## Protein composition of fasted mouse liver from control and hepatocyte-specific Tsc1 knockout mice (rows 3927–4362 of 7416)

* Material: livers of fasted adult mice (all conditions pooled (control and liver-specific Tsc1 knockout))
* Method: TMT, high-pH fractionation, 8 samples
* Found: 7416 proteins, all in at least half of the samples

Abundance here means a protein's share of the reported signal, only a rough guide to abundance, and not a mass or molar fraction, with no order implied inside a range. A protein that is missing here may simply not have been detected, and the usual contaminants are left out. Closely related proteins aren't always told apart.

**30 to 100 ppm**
gene_name	protein_name
1600014C10Rik	Protein C19orf12 homolog
2310061I04Rik	RIKEN cDNA 2310061I04 gene
Acad12	Acyl-Coenzyme A dehydrogenase family, member 12
Acp2	Lysosomal acid phosphatase
Acyp2	Acylphosphatase-2
Adam23	Disintegrin and metalloproteinase domain-containing protein 23
Adap2	Arf-GAP with dual PH domain-containing protein 2
Adcy9	Adenylate cyclase type 9
Adgre5	Adhesion G protein-coupled receptor E5
Adnp	Activity-dependent neuroprotector homeobox protein
Aftph	Aftiphilin
Aif1	Allograft inflammatory factor 1
Akap10	A-kinase anchor protein 10, mitochondrial
Akap12	A-kinase anchor protein 12
Als2cl	ALS2 C-terminal-like protein
Amdhd2	N-acetylglucosamine-6-phosphate deacetylase
Anapc2	Anaphase-promoting complex subunit 2
Ap3s1	AP-3 complex subunit sigma-1
Ap5z1	AP-5 complex subunit zeta-1
Apoc1	Apolipoprotein C-I
Apod	Apolipoprotein D
Arf4	ADP-ribosylation factor 4
Arhgap21	Rho GTPase-activating protein 21
Arhgap42	Rho GTPase-activating protein 42
Arhgap45	Rho GTPase-activating protein 45
Arhgap6	Rho GTPase-activating protein 6
Arhgef11	Rho guanine nucleotide exchange factor 11
Arhgef18	Rho guanine nucleotide exchange factor 18
Arhgef19	Rho guanine nucleotide exchange factor 19
Arl2	ADP-ribosylation factor-like protein 2
Arl6ip5	PRA1 family protein 3
Arpc5l	Actin-related protein 2/3 complex subunit 5-like protein
Arsg	Arylsulfatase G
Ash2l	Set1/Ash2 histone methyltransferase complex subunit ASH2
Atad2b	ATPase family, AAA domain containing 2B
Atp2a3	Sarcoplasmic/endoplasmic reticulum calcium ATPase 3
Atp6v0a2	V-type proton ATPase 116 kDa subunit a 2
Bad	Bcl2-associated agonist of cell death
Bcar3	Breast cancer anti-estrogen resistance protein 3 homolog
Bcas2	Pre-mRNA-splicing factor SPF27
Bcr	Breakpoint cluster region protein
Bles03	UPF0696 protein C11orf68 homolog
Bloc1s1	Biogenesis of lysosome-related organelles complex 1 subunit 1
Bop1	Ribosome biogenesis protein BOP1
Bri3bp	BRI3-binding protein
Bsdc1	BSD domain-containing protein 1
Btf3l4	Transcription factor BTF3 homolog 4
C4bpa	C4b-binding protein
C6	Complement component C6
C8b	Complement component C8 beta chain
Cadm1	Cell adhesion molecule 1
Cant1	Soluble calcium-activated nucleotidase 1
Capn7	Calpain-7
Casp1	Caspase-1
Casp9	Caspase-9
Cbx1	Chromobox protein homolog 1
Ccdc90b	Coiled-coil domain-containing protein 90B, mitochondrial
Cd68	Macrosialin
Cdc123	Translation initiation factor eIF2 assembly protein
Cdk11b	Cyclin-dependent kinase 11B
Cdk13	Cyclin-dependent kinase 13
Cdkn1b	Cyclin-dependent kinase inhibitor 1B
Cep170b	Centrosomal protein of 170 kDa protein B
Cept1	Choline/ethanolaminephosphotransferase 1
Cetn2	Centrin-2
Cfd	Complement factor D
Cfdp1	Craniofacial development protein 1
Chchd6	MICOS complex subunit Mic25
Chd8	Chromodomain-helicase-DNA-binding protein 8
Chka	Choline kinase alpha
Chmp1a	Charged multivesicular body protein 1a
Chmp4b	Charged multivesicular body protein 4b
Clcn7	H(+)/Cl(-) exchange transporter 7
Cldn3	Claudin-3
Cln8	Protein CLN8
Clptm1l	Lipid scramblase CLPTM1L
Cnbp	CCHC-type zinc finger nucleic acid binding protein
Cnot2	CCR4-NOT transcription complex subunit 2
Col4a1	Collagen alpha-1(IV) chain
Commd2	COMM domain-containing protein 2
Commd3	COMM domain-containing protein 3
Commd6	COMM domain-containing protein 6
Coq10b	Coenzyme Q-binding protein COQ10 homolog B, mitochondrial
Cox19	Cytochrome c oxidase assembly protein COX19
Cox5a	Cytochrome c oxidase subunit 5A, mitochondrial
Cpd	Carboxypeptidase D
Crlf3	Cytokine receptor-like factor 3
Csrp2	Cysteine and glycine-rich protein 2
Cst3	Cystatin-C
Ctcf	Transcriptional repressor CTCF
Cux1	Protein CASP
Cybc1	Cytochrome b-245 chaperone 1
Cyp2a22	Cytochrome P450
D17h6s53e	Uncharacterized protein C6orf47 homolog
Dad1	Dolichyl-diphosphooligosaccharide--protein glycosyltransferase subunit DAD1
Dctn3	Dynactin subunit 3
Ddx51	ATP-dependent RNA helicase DDX51
Ddx56	Probable ATP-dependent RNA helicase DDX56
Dennd6a	Protein DENND6A
Diablo	Diablo IAP-binding mitochondrial protein
Dip2b	Disco-interacting protein 2 homolog B
Dmxl1	DmX-like protein 1
Dnajc16	DnaJ homolog subfamily C member 16
Dnase2	Deoxyribonuclease-2-alpha
Dock5	Dedicator of cytokinesis protein 5
Drap1	Dr1-associated corepressor
Dus3l	tRNA-dihydrouridine(47) synthase [NAD(P)(+)]-like
Eef2k	Eukaryotic elongation factor 2 kinase
Elmo1	Engulfment and cell motility protein 1
Elmo2	Engulfment and cell motility protein 2
Elmod2	ELMO domain-containing protein 2
Emg1	Ribosomal RNA small subunit methyltransferase NEP1
Eml1	Echinoderm microtubule-associated protein-like 1
Ensa	Alpha-endosulfine
Epg5	Ectopic P granules protein 5 homolog
Epm2a	Laforin
Epx	Eosinophil peroxidase
Ercc2	General transcription and DNA repair factor IIH helicase subunit XPD
Ergic3	Endoplasmic reticulum-Golgi intermediate compartment protein 3
Erlin1	Erlin-1
Esam	Endothelial cell-selective adhesion molecule
Exosc2	Exosome complex component RRP4
Exosc8	Exosome complex component RRP43
F10	Coagulation factor X
Fabp7	Fatty acid-binding protein, brain
Fam151b	Protein FAM151B
Fat1	FAT atypical cadherin 1
Fbln5	Fibulin-5
Fbxo21	F-box only protein 21
Fbxo30	F-box only protein 30
Fbxo4	F-box only protein 4
Fdft1	Squalene synthase
Fen1	Flap endonuclease 1
Fgd4	FYVE, RhoGEF and PH domain-containing protein 4
Fhit	Bis(5'-adenosyl)-triphosphatase
Fhl1	Four and a half LIM domains protein 1
Fig4	Polyphosphoinositide phosphatase
Fkbp9	Peptidyl-prolyl cis-trans isomerase FKBP9
Fmnl2	Formin-like protein 2
Fnta	Protein farnesyltransferase/geranylgeranyltransferase type-1 subunit alpha
Foxk1	Forkhead box protein K1
Foxred1	FAD-dependent oxidoreductase domain-containing protein 1
Frmd8	FERM domain-containing protein 8
Fto	Alpha-ketoglutarate-dependent dioxygenase FTO
Ftsj3	pre-rRNA 2'-O-ribose RNA methyltransferase FTSJ3
Fundc1	FUN14 domain-containing protein 1
Gatb	Glutamyl-tRNA(Gln) amidotransferase subunit B, mitochondrial
Gde1	Glycerophosphodiester phosphodiesterase 1
Gemin5	Gem-associated protein 5
Get4	Golgi to ER traffic protein 4 homolog
Ggt6	Glutathione hydrolase 6
Gipc2	PDZ domain-containing protein GIPC2
Gjb2	Gap junction beta-2 protein
Gltpd2	Glycolipid transfer protein domain-containing protein 2
Gm5093	
Gnl2	Nucleolar GTP-binding protein 2
Gnpda2	Glucosamine-6-phosphate deaminase 2
Golga1	Golgin subfamily A member 1
Gosr2	Golgi SNAP receptor complex member 2
Grwd1	Glutamate-rich WD repeat-containing protein 1
Gtf2e1	General transcription factor IIE subunit 1
Gtf2h4	General transcription factor IIH subunit 4
Gtf3c4	General transcription factor 3C polypeptide 4
H2-T23	H-2 class I histocompatibility antigen, D-37 alpha chain
Habp2	Factor VII-activating protease
Hccs	Holocytochrome c-type synthase
Heatr5a	HEAT repeat-containing protein 5A
Hectd4	HECT domain E3 ubiquitin protein ligase 4
Helb	DNA helicase B
Hexim1	Protein HEXIM1
Hlcs	Biotin--protein ligase
Hnf1a	Hepatocyte nuclear factor 1-alpha
Hspa2	Heat shock-related 70 kDa protein 2
Ifit2	Interferon-induced protein with tetratricopeptide repeats 2
Igf2bp3	Insulin-like growth factor 2 mRNA-binding protein 3
Igfbp2	Insulin-like growth factor-binding protein 2
Ighg1	Ig gamma-1 chain C region secreted form
Ighv1-15	Immunoglobulin heavy variable 1-15
Ighv1-81	Immunoglobulin heavy variable 1-81
Ighv5-16	Immunoglobulin heavy variable 5-16
Igkv12-46	Immunoglobulin kappa variable 12-46
Igkv5-39	Immunoglobulin kappa variable 5-39
Igkv6-17	Immunoglobulin kappa chain variable 6-17
Igkv8-21	Immunoglobulin kappa variable 8-21
Inpp5k	Inositol polyphosphate 5-phosphatase K
Ints12	Integrator complex subunit 12
IntS13	Integrator complex subunit 13
Ints6	Integrator complex subunit 6
Ints9	Integrator complex subunit 9
Ipo11	Importin-11
Itgb5	Integrin beta-5
Itpr3	Inositol 1,4,5-trisphosphate-gated calcium channel ITPR3
Jmjd6	Bifunctional arginine demethylase and lysyl-hydroxylase JMJD6
Kctd10	BTB/POZ domain-containing adapter for CUL3-mediated RhoA degradation protein 3
Keap1	Kelch-like ECH-associated protein 1
Kifbp	KIF-binding protein
Kpna2	Importin subunit alpha-1
Lamtor2	Ragulator complex protein LAMTOR2
Lamtor3	Ragulator complex protein LAMTOR3
Larp1b	La ribonucleoprotein 1B
Las1l	Ribosomal biogenesis protein LAS1L
Lgals3	Galectin-3
Lims2	LIM and senescent cell antigen-like-containing domain protein 2
Lrrc57	Leucine-rich repeat-containing protein 57
Lrrc8d	Volume-regulated anion channel subunit LRRC8D
Lrsam1	E3 ubiquitin-protein ligase LRSAM1
Lyst	Lysosomal-trafficking regulator
Lyve1	Lymphatic vessel endothelial hyaluronic acid receptor 1
Lzic	Protein LZIC
Mad2l1	Mitotic spindle assembly checkpoint protein MAD2A
Mbd2	Methyl-CpG-binding domain protein 2
Mdn1	Midasin
Mepce	7SK snRNA methylphosphate capping enzyme
Mertk	Tyrosine-protein kinase Mer
Met	Hepatocyte growth factor receptor
Mettl13	eEF1A lysine and N-terminal methyltransferase
Mkln1	Muskelin
Mlx	Max-like protein X
Mndal	Myeloid cell nuclear differentiation antigen-like protein
Mob1a	MOB kinase activator 1A
Mrpl17	Large ribosomal subunit protein bL17m
Mrpl27	Large ribosomal subunit protein bL27m
Mrps14	Small ribosomal subunit protein uS14m
Mta1	Metastasis-associated protein MTA1
Mtatp6	ATP synthase F(0) complex subunit a
Mtmr9	Myotubularin-related protein 9
Mtnd4	NADH-ubiquinone oxidoreductase chain 4
Myd88	Myeloid differentiation primary response protein MyD88
Myo19	Unconventional myosin-XIX
Myo7a	Unconventional myosin-VIIa
Nadk	NAD kinase
Nmd3	60S ribosomal export protein NMD3
Nol11	Nucleolar protein 11
Nop10	H/ACA ribonucleoprotein complex subunit 3
Nop16	Nucleolar protein 16
Nop9	Nucleolar protein 9
Nsun4	5-cytosine rRNA methyltransferase NSUN4
Ntpcr	Cancer-related nucleoside-triphosphatase homolog
Nubp1	Cytosolic Fe-S cluster assembly factor NUBP1
Nudcd2	NudC domain-containing protein 2
Nudt3	Diphosphoinositol polyphosphate phosphohydrolase 1
Nudt8	Mitochondrial coenzyme A diphosphatase NUDT8
Nup37	Nucleoporin Nup37
Oas1a	2'-5'-oligoadenylate synthase 1A
Ocln	Occludin
Oga	Protein O-GlcNAcase
Oma1	Metalloendopeptidase OMA1, mitochondrial
Osbpl2	Oxysterol-binding protein-related protein 2
Ostc	Oligosaccharyltransferase complex subunit OSTC
Otud6b	Deubiquitinase OTUD6B
P4ha1	Prolyl 4-hydroxylase subunit alpha-1
Pank3	Pantothenate kinase 3
Papola	Poly(A) polymerase alpha
Parp10	Protein mono-ADP-ribosyltransferase PARP10
Pcif1	mRNA (2'-O-methyladenosine-N(6)-)-methyltransferase
Pdlim7	PDZ and LIM domain protein 7
Pdp2	[Pyruvate dehydrogenase [acetyl-transferring]]-phosphatase 2, mitochondrial
Pelo	Protein pelota homolog
Pfdn4	Prefoldin subunit 4
Pgam5	Serine/threonine-protein phosphatase PGAM5, mitochondrial
Pgm2l1	Glucose 1,6-bisphosphate synthase
Phactr4	Phosphatase and actin regulator 4
Phax	Phosphorylated adapter RNA export protein
Phf5a	PHD finger-like domain-containing protein 5A
Phykpl	5-phosphohydroxy-L-lysine phospho-lyase
Pip4k2c	Phosphatidylinositol 5-phosphate 4-kinase type-2 gamma
Pip5k1c	Phosphatidylinositol 4-phosphate 5-kinase type-1 gamma
Pla2g15	Lysosomal phospholipase A and acyltransferase
Plcg2	1-phosphatidylinositol 4,5-bisphosphate phosphodiesterase gamma-2
Plekho2	Pleckstrin homology domain-containing family O member 2
Pnkd	Probable thioesterase PNKD
Podxl	Podocalyxin
Poglut3	Protein O-glucosyltransferase 3
Polr2c	DNA-directed RNA polymerase II subunit RPB3
Pom121	Nuclear envelope pore membrane protein POM 121
Pop1	Processing of precursor 1, ribonuclease P/MRP family, (S. cerevisiae)
Postn	Periostin
Ppan	Suppressor of SWI4 1 homolog
Ppih	Peptidyl-prolyl cis-trans isomerase H
Ppp1cc	Serine/threonine-protein phosphatase PP1-gamma catalytic subunit
Ppp4r1	Serine/threonine-protein phosphatase 4 regulatory subunit 1
Prkd2	Serine/threonine-protein kinase D2
Prpf38b	Pre-mRNA-splicing factor 38B
Prpf39	Pre-mRNA-processing factor 39
Psmb10	Proteasome subunit beta type-10
Psmb9	Proteasome subunit beta type-9
Psmd10	26S proteasome non-ATPase regulatory subunit 10
Ptbp2	Polypyrimidine tract-binding protein 2
Ptp4a2	Protein tyrosine phosphatase type IVA 2
Ptpn9	Tyrosine-protein phosphatase non-receptor type 9
Ptprf	Receptor-type tyrosine-protein phosphatase F
Pum2	Pumilio homolog 2
Pus1	Pseudouridylate synthase 1 homolog
Pyhin1/Ifi214	Pyrin and HIN domain-containing protein 1
Pyroxd2	Pyridine nucleotide-disulfide oxidoreductase domain-containing protein 2
Q9CRC3	UPF0235 protein C15orf40 homolog
Qrsl1	Glutamyl-tRNA(Gln) amidotransferase subunit A, mitochondrial
Rabif	Guanine nucleotide exchange factor MSS4
Rabl6	Rab-like protein 6
Rac2	Ras-related C3 botulinum toxin substrate 2
Rala	Ras-related protein Ral-A
Rap2c	Ras-related protein Rap-2c
Rasa1	Ras GTPase-activating protein 1
Rbm26	RNA-binding protein 26
Rbmx	RNA-binding motif protein, X chromosome
Rcl1	RNA 3'-terminal phosphate cyclase-like protein
Rdh9	Cis-retinol/androgen dehydrogenase type 3
Reep5	Receptor expression-enhancing protein 5
Rell1	RELT-like protein 1
Rgl3	Ral guanine nucleotide dissociation stimulator-like 3
Rictor	Rapamycin-insensitive companion of mTOR
Rnf114	E3 ubiquitin-protein ligase RNF114
Rnf14	E3 ubiquitin-protein ligase RNF14
Rnf214	RING finger protein 214
Rnf40	E3 ubiquitin-protein ligase BRE1B
Rngtt	mRNA-capping enzyme
Romo1	Reactive oxygen species modulator 1
Rps6ka1	Ribosomal protein S6 kinase alpha-1
Rras	Ras-related protein R-Ras
Rreb1	Ras-responsive element-binding protein 1
S100a13	Protein S100-A13
Saa4	Serum amyloid A-4 protein
Sbno1	Protein strawberry notch homolog 1
Sc5d	Lathosterol oxidase
Sco2	Protein SCO2 homolog, mitochondrial
Scyl3	Protein-associating with the carboxyl-terminal domain of ezrin
Selenop	Selenoprotein P
Selenos	Selenoprotein S
Septin6	Septin-6
Serpina10	Protein Z-dependent protease inhibitor
Serpina3m	Serine protease inhibitor A3M
Serpine2	Glia-derived nexin
Setdb1	Histone-lysine N-methyltransferase SETDB1
Sh3d19	SH3 domain-containing protein 19
Sh3glb1	Endophilin-B1
Shfl	Shiftless antiviral inhibitor of ribosomal frameshifting protein homolog
Sil1	Nucleotide exchange factor SIL1
Sirt3	NAD-dependent protein deacetylase sirtuin-3
Skap2	Src kinase-associated phosphoprotein 2
Slc12a4	Solute carrier family 12 member 4
Slc16a10	Monocarboxylate transporter 10
Slc25a44	Solute carrier family 25 member 44
Slc25a47	Solute carrier family 25 member 47
Slc27a1	Long-chain fatty acid transport protein 1
Slc39a7	Zinc transporter SLC39A7
Slc44a1	Choline transporter-like protein 1
Slc9a6	Sodium/hydrogen exchanger 6
Smad4	Mothers against decapentaplegic homolog 4
Smarcb1	SWI/SNF-related matrix-associated actin-dependent regulator of chromatin subfamily B member 1
Smarce1	SWI/SNF-related matrix-associated actin-dependent regulator of chromatin subfamily E member 1
Smpd3	Sphingomyelin phosphodiesterase 3
Smpdl3a	Cyclic GMP-AMP phosphodiesterase SMPDL3A
Snapin	SNARE-associated protein Snapin
Snrpd3	Small nuclear ribonucleoprotein Sm D3
Sowahc	Ankyrin repeat domain-containing protein SOWAHC
Sp100	Nuclear autoantigen Sp-100
Spag7	Sperm-associated antigen 7
Specc1	Cytospin-B
Src	Proto-oncogene tyrosine-protein kinase Src
Srsf11	Serine and arginine-rich splicing factor 11
Ssr3	Translocon-associated protein subunit gamma
St3gal1	CMP-N-acetylneuraminate-beta-galactosamide-alpha-2,3-sialyltransferase 1
Stard7	StAR-related lipid transfer protein 7, mitochondrial
Steap3	Metalloreductase STEAP3
Strip1	Striatin-interacting protein 1
Stub1	E3 ubiquitin-protein ligase CHIP
Stx16	Syntaxin-16
Stx17	Syntaxin-17
Stx18	Syntaxin-18
Stx6	Syntaxin-6
Sumf1	Formylglycine-generating enzyme
Surf1	Surfeit locus protein 1
Syvn1	E3 ubiquitin-protein ligase synoviolin
Tasor	Protein TASOR
Tbc1d10a	TBC1 domain family member 10A
Tbc1d2b	TBC1 domain family member 2B
Tbce	Tubulin-specific chaperone E
Tbl3	Transducin beta-like protein 3
Tcn2	Transcobalamin-2
Tdrd3	Tudor domain-containing protein 3
Timm29	Mitochondrial import inner membrane translocase subunit Tim29
Tmcc1	Transmembrane and coiled-coil domains protein 1
Tmco1	Calcium load-activated calcium channel
Tmem106b	Transmembrane protein 106B
Tmem120a	Transmembrane protein 120A
Tmem126b	Complex I assembly factor TMEM126B, mitochondrial
Tmem256	Transmembrane protein 256
Tmprss6	Transmembrane protease serine 6
Tmsb15l	Thymosin beta 15b like
Tnfaip8l1	Tumor necrosis factor alpha-induced protein 8-like protein 1
Tnpo2	Transportin-2
Toe1	Target of EGR1 protein 1
Tom1l2	TOM1-like protein 2
Tor1b	Torsin-1B
Tprg1l	Tumor protein p63-regulated gene 1-like protein
Trim2	Tripartite motif-containing protein 2
Trmt2a	tRNA (uracil-5-)-methyltransferase homolog A
Trmt6	tRNA (adenine(58)-N(1))-methyltransferase non-catalytic subunit TRM6
Tsr1	Pre-rRNA-processing protein TSR1 homolog
Tubal3	Tubulin alpha chain-like 3
Tubg1/Tubg2	Tubulin gamma-1 chain
Tyk2	Non-receptor tyrosine-protein kinase TYK2
Ubac1	Ubiquitin-associated domain-containing protein 1
Ube2l6	Ubiquitin/ISG15-conjugating enzyme E2 L6
Ubqln2	Ubiquilin-2
Uck1	Uridine-cytidine kinase 1
Uhrf2	E3 ubiquitin-protein ligase UHRF2
Upf3b	UPF3 regulator of nonsense transcripts homolog B (yeast)
Urad	2-oxo-4-hydroxy-4-carboxy-5-ureidoimidazoline decarboxylase
Urgcp	Up-regulator of cell proliferation
Usp33	Ubiquitin carboxyl-terminal hydrolase 33
Usp34	Ubiquitin carboxyl-terminal hydrolase 34
Usp40	Ubiquitin carboxyl-terminal hydrolase 40
Utp6	U3 small nucleolar RNA-associated protein 6 homolog
Vamp8	Vesicle-associated membrane protein 8
Vasp	Vasodilator-stimulated phosphoprotein
Vps26c	Vacuolar protein sorting-associated protein 26C
Vps41	Vacuolar protein sorting-associated protein 41 homolog
Vrk3	Serine/threonine-protein kinase VRK3
Washc3	WASH complex subunit 3
Wdr13	WD repeat-containing protein 13
Wdr20	WD repeat-containing protein 20
Wdr24	GATOR2 complex protein WDR24
Wdr6	tRNA (34-2'-O)-methyltransferase regulator WDR6
Wdr74	WD repeat-containing protein 74
Wdr75	WD repeat-containing protein 75
Xiap	E3 ubiquitin-protein ligase XIAP
Xpo4	Exportin-4
Yipf3	Protein YIPF3
Yod1	Ubiquitin thioesterase OTU1
Ythdf1	YTH domain-containing family protein 1
Yy1/Yy2	Transcriptional repressor protein YY1
Zc3h4	Zinc finger CCCH domain-containing protein 4
Zc3hc1	Zinc finger C3HC-type protein 1
Zfp36l1	mRNA decay activator protein ZFP36L1
Zranb2	Zinc finger Ran-binding domain-containing protein 2